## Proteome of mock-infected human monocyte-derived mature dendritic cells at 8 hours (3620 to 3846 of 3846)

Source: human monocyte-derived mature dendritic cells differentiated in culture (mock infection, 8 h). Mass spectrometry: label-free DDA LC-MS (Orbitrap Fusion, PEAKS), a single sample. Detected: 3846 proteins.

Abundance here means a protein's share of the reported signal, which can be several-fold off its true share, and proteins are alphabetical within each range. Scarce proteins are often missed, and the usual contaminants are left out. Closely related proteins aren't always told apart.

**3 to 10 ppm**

| symbol | name |
| --- | --- |
| ARFRP1 | ADP-ribosylation factor-related protein 1 |
| CLIP2 | CAP-Gly domain-containing linker protein 2 |
| ELP1 | Elongator complex protein 1 |
| EXOSC1 | Exosome complex component CSL4 |
| FNBP4 | Formin-binding protein 4 |
| FNTB | Protein farnesyltransferase subunit beta |
| GLUL | Glutamine synthetase |
| IPO11 | Importin-11 |
| LNPK | Endoplasmic reticulum junction formation protein lunapark |
| MED13 | Mediator of RNA polymerase II transcription subunit 13 |
| MOCOS | Molybdenum cofactor sulfurase |
| MRPL9 | Large ribosomal subunit protein bL9m |
| PIK3CB | Phosphatidylinositol 4,5-bisphosphate 3-kinase catalytic subunit beta isoform |
| PMM1 | Phosphomannomutase 1 |
| PPAT | Amidophosphoribosyltransferase |
| RBBP6 | E3 ubiquitin-protein ligase RBBP6 |
| RBMXL1 | RNA binding motif protein, X-linked-like-1 |
| SCRN3 | Secernin-3 |
| SEPSECS | O-phosphoseryl-tRNA(Sec) selenium transferase |
| TOX4 | TOX high mobility group box family member 4 |
| ZC3H7A | Zinc finger CCCH domain-containing protein 7A |
| ZW10 | Centromere/kinetochore protein zw10 homolog |

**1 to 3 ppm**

| gene | protein |
| --- | --- |
| AASDHPPT | L-aminoadipate-semialdehyde dehydrogenase-phosphopantetheinyl transferase |
| ABCB8 | Mitochondrial potassium channel ATP-binding subunit |
| ABI2 | Abl interactor 2 |
| AFMID | Kynurenine formamidase |
| AGO1 | Protein argonaute-1 |
| AGPAT4 | 1-acyl-sn-glycerol-3-phosphate acyltransferase delta |
| AHNAK2 | Protein AHNAK2 |
| AKAP9 | A-kinase anchor protein 9 |
| AP4E1 | AP-4 complex subunit epsilon-1 |
| ARHGAP9 | Rho GTPase-activating protein 9 |
| ARHGEF17 | Rho guanine nucleotide exchange factor 17 |
| ATG14 | Beclin 1-associated autophagy-related key regulator |
| B4GALT1 | Beta-1,4-galactosyltransferase 1 |
| BCAT1 | Branched-chain-amino-acid aminotransferase, cytosolic |
| BCS1L | Mitochondrial chaperone BCS1 |
| BRD3 | Bromodomain-containing protein 3 |
| C19orf25 | UPF0449 protein C19orf25 |
| C1orf122 | Uncharacterized protein C1orf122 |
| C2CD2L | Phospholipid transfer protein C2CD2L |
| CAB39L | Calcium-binding protein 39-like |
| CAMSAP1 | Calmodulin-regulated spectrin-associated protein 1 |
| CASP10 | Caspase-10 |
| CC2D1A | Coiled-coil and C2 domain-containing protein 1A |
| CDC23 | Cell division cycle protein 23 homolog |
| CDK17 | Cyclin-dependent kinase 17 |
| CDK6 | Cyclin-dependent kinase 6 |
| CEP350 | Centrosome-associated protein 350 |
| CLEC16A | Protein CLEC16A |
| CNNM4 | Metal transporter CNNM4 |
| DBN1 | Drebrin |
| DDX58 | Probable ATP-dependent RNA helicase DDX58 |
| DENND1A | DENN domain-containing protein 1A |
| DENND4C | DENN domain-containing protein 4C |
| EDC3 | Enhancer of mRNA-decapping protein 3 |
| EIF2AK2 | Interferon-induced, double-stranded RNA-activated protein kinase |
| ELP2 | Elongator complex protein 2 |
| EMB | Embigin |
| ENDOD1 | Endonuclease domain-containing 1 protein |
| EP400 | E1A-binding protein p400 |
| EPN2 | Epsin-2 |
| FADS1 | Fatty acid desaturase 1 |
| FADS2 | Acyl-CoA 6-desaturase |
| FAM117A | Protein FAM117A |
| FAM177A1 | Protein FAM177A1 |
| FLAD1 | FAD synthase |
| GATAD2A | Transcriptional repressor p66-alpha |
| GATM | Glycine amidinotransferase, mitochondrial |
| GCC1 | GRIP and coiled-coil domain-containing protein 1 |
| GDAP2 | Ganglioside-induced differentiation-associated protein 2 |
| GFM2 | Ribosome-releasing factor 2, mitochondrial |
| GPALPP1 | GPALPP motifs-containing protein 1 |
| GRAMD4 | GRAM domain-containing protein 4 |
| GTF3C3 | General transcription factor 3C polypeptide 3 |
| HAT1 | Histone acetyltransferase type B catalytic subunit |
| HAX1 | HCLS1-associated protein X-1 |
| HDDC2 | 5'-deoxynucleotidase HDDC2 |
| HEATR6 | HEAT repeat-containing protein 6 |
| HERC1 | Probable E3 ubiquitin-protein ligase HERC1 |
| HIVEP1 | Zinc finger protein 40 |
| HSH2D | Hematopoietic SH2 domain-containing protein |
| IFIH1 | Interferon-induced helicase C domain-containing protein 1 |
| IGSF3 | Immunoglobulin superfamily member 3 |
| INTS12 | Integrator complex subunit 12 |
| INTS6 | Integrator complex subunit 6 |
| INTS7 | Integrator complex subunit 7 |
| IPO13 | Importin-13 |
| IPO8 | Importin-8 |
| IREB2 | Iron-responsive element-binding protein 2 |
| ITGA3 | Integrin alpha-3 |
| ITPRIP | Inositol 1,4,5-trisphosphate receptor-interacting protein |
| ITSN1 | Intersectin-1 |
| KIAA0100 | KIAA0100 isoform CRA_a |
| KIAA0430 | Meiosis arrest female protein 1 |
| KIF1B | Kinesin-like protein KIF1B |
| KRI1 | Protein KRI1 homolog |
| LENG8 | Leukocyte receptor cluster member 8 |
| LRBA | Lipopolysaccharide-responsive and beige-like anchor protein |
| LRCH1 | Leucine-rich repeat and calponin homology domain-containing protein 1 |
| MAN1A1 | Mannosyl-oligosaccharide 1,2-alpha-mannosidase IA |
| MBD1 | Methyl-CpG-binding domain protein 1 |
| MCUR1 | Mitochondrial calcium uniporter regulator 1 |
| MED1 | Mediator of RNA polymerase II transcription subunit 1 |
| MED4 | Mediator of RNA polymerase II transcription subunit 4 |
| MFN1 | Mitofusin-1 |
| MMP25 | Matrix metalloproteinase-25 |
| MOV10 | Mov10 Moloney leukemia virus 10 homolog (Mouse) isoform CRA_a |
| MRPL1 | Large ribosomal subunit protein uL1m |
| MTFR1L | Mitochondrial fission regulator 1-like |
| MTHFS | 5-formyltetrahydrofolate cyclo-ligase |
| NADK | NAD kinase |
| NEDD8 | Ubiquitin-like protein NEDD8 |
| NOL6 | Nucleolar protein 6 |
| NOSIP | Nitric oxide synthase-interacting protein |
| NTAN1 | Protein N-terminal asparagine amidohydrolase |
| OSBPL1A | Oxysterol-binding protein-related protein 1 |
| PARN | Poly(A)-specific ribonuclease PARN |
| PCIF1 | mRNA (2'-O-methyladenosine-N(6)-)-methyltransferase |
| PCYOX1L | Prenylcysteine oxidase 1-like |
| PI4K2B | Phosphatidylinositol 4-kinase type 2-beta |
| POGZ | Pogo transposable element with ZNF domain |
| POLD1 | DNA polymerase |
| POLDIP2 | Polymerase delta-interacting protein 2 |
| PPWD1 | Peptidylprolyl isomerase domain and WD repeat-containing protein 1 |
| PRPF38B | Pre-mRNA-splicing factor 38B |
| RAB22A | Ras-related protein Rab-22A |
| RAPGEF6 | Rap guanine nucleotide exchange factor 6 |
| RARS2 | Probable arginine--tRNA ligase, mitochondrial |
| RBM45 | RNA-binding protein 45 |
| RBSN | Rabenosyn-5 |
| RCOR1 | REST corepressor 1 |
| RFXAP | Regulatory factor X-associated protein |
| RGS14 | Regulator of G-protein signaling 14 |
| RHBDD1 | Rhomboid-related protein 4 |
| RNASEL | 2-5A-dependent ribonuclease |
| RWDD4 | RWD domain-containing protein 4 |
| SAMD9 | Sterile alpha motif domain-containing protein 9 |
| SAMM50 | Sorting and assembly machinery component 50 homolog |
| SCAF8 | SR-related and CTD-associated factor 8 |
| SDE2 | Splicing regulator SDE2 |
| SECISBP2L | Selenocysteine insertion sequence-binding protein 2-like |
| SH3BP5L | SH3 domain-binding protein 5-like |
| SIDT2 | SID1 transmembrane family member 2 |
| SIK2 | Serine/threonine-protein kinase SIK2 |
| SLC2A1 | Solute carrier family 2, facilitated glucose transporter member 1 |
| SMARCD1 | SWI/SNF-related matrix-associated actin-dependent regulator of chromatin subfamily D member 1 |
| SMCR8 | Guanine nucleotide exchange protein SMCR8 |
| SMPD4 | Sphingomyelin phosphodiesterase 4 |
| SOWAHC | Ankyrin repeat domain-containing protein SOWAHC |
| SP100 | Nuclear autoantigen Sp-100 |
| SPRYD4 | SPRY domain-containing protein 4 |
| ST14 | Suppressor of tumorigenicity 14 protein |
| STIM2 | Stromal interaction molecule 2 |
| STK38L | Serine/threonine-protein kinase 38-like |
| STX16 | Syntaxin-16 |
| STXBP1 | Syntaxin-binding protein 1 |
| SYNJ2BP | Synaptojanin-2-binding protein |
| TAF4 | Transcription initiation factor TFIID subunit 4 |
| TARS2 | Threonine--tRNA ligase, mitochondrial |
| TBC1D2B | TBC1 domain family member 2B |
| TECPR2 | Tectonin beta-propeller repeat-containing protein 2 |
| TEPSIN | AP-4 complex accessory subunit Tepsin |
| TERF2 | Telomeric repeat-binding factor 2 |
| TGFBRAP1 | Transforming growth factor-beta receptor-associated protein 1 |
| TMEM222 | Transmembrane protein 222 |
| TNIK | TRAF2 and NCK-interacting protein kinase |
| TPCN1 | Two pore calcium channel protein 1 |
| TPRN | Taperin |
| TRAM1 | Translocating chain-associated membrane protein 1 |
| TRAPPC13 | Trafficking protein particle complex subunit 13 |
| TRAPPC5 | Trafficking protein particle complex subunit 5 |
| TSC2 | Tuberin |
| TSPAN14 | Tetraspanin |
| TTC39A | HCG40295 isoform CRA_d |
| TUBGCP3 | Gamma-tubulin complex component 3 |
| TXNL4A | Thioredoxin-like protein 4A |
| UBE2S | Ubiquitin-conjugating enzyme E2 S |
| UBR1 | E3 ubiquitin-protein ligase UBR1 |
| USP12 | Ubiquitin carboxyl-terminal hydrolase 12 |
| VKORC1L1 | Vitamin K epoxide reductase complex subunit 1-like protein 1 |
| WDR4 | tRNA (guanine-N(7)-)-methyltransferase non-catalytic subunit WDR4 |
| XIAP | E3 ubiquitin-protein ligase XIAP |
| ZFAND5 | AN1-type zinc finger protein 5 |

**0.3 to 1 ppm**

| gene | description |
| --- | --- |
| ABCC4 | ATP-binding cassette sub-family C member 4 |
| ACSS1 | Acetyl-coenzyme A synthetase 2-like, mitochondrial |
| AGTPBP1 | Cytosolic carboxypeptidase 1 |
| BCAP29 | B-cell receptor-associated protein 29 |
| C4A | Complement C4-A |
| CUX1 | Homeobox protein cut-like 1 |
| CWC15 | Spliceosome-associated protein CWC15 homolog |
| DAB2 | Disabled homolog 2 |
| DHX29 | ATP-dependent RNA helicase DHX29 |
| DHX8 | ATP-dependent RNA helicase DHX8 |
| DNMT1 | DNA (cytosine-5)-methyltransferase 1 |
| EIF4G3 | Eukaryotic translation initiation factor 4 gamma 3 |
| ENO2 | Gamma-enolase |
| ERLIN1 | Erlin-1 |
| EXOC5 | Exocyst complex component 5 |
| EXOC6 | Exocyst complex component 6 |
| GBA2 | Non-lysosomal glucosylceramidase |
| KIAA1429 | Protein virilizer homolog |
| METTL1 | tRNA (guanine-N(7)-)-methyltransferase |
| MTPAP | Poly(A) RNA polymerase, mitochondrial |
| NFX1 | Transcriptional repressor NF-X1 |
| PIK3AP1 | Phosphoinositide 3-kinase adapter protein 1 |
| PTDSS1 | Phosphatidylserine synthase 1 |
| RASAL2 | Ras GTPase-activating protein nGAP |
| RPTOR | Regulatory-associated protein of mTOR |
| SCYL3 | Protein-associating with the carboxyl-terminal domain of ezrin |
| SMG8 | Nonsense-mediated mRNA decay factor SMG8 |
| SPECC1L | Cytospin-A |
| STRIP2 | Striatin-interacting protein 2 |
| THOC3 | THO complex subunit 3 |
| TNRC6B | Trinucleotide repeat-containing gene 6B protein |
| WDR18 | WD repeat-containing protein 18 |
| YTHDC2 | 3'-5' RNA helicase YTHDC2 |

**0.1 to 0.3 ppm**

| gene | protein name |
| --- | --- |
| DCUN1D5 | DCN1-like protein |
| IPO4 | Importin-4 |
| MRPL47 | Large ribosomal subunit protein uL29m |
| PEX1 | Peroxisome biogenesis factor 1 |
| PIKFYVE | 1-phosphatidylinositol 3-phosphate 5-kinase |
| PPP1R16B | Protein phosphatase 1 regulatory inhibitor subunit 16B |
| PRKACB | cAMP-dependent protein kinase catalytic subunit beta |
| TSSC4 | Protein TSSC4 |

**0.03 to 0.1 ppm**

| gene | protein |
| --- | --- |
| APC | Adenomatous polyposis coli protein |

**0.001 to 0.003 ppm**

| gene name | description |
| --- | --- |
| MTA3 | Metastasis-associated protein MTA3 |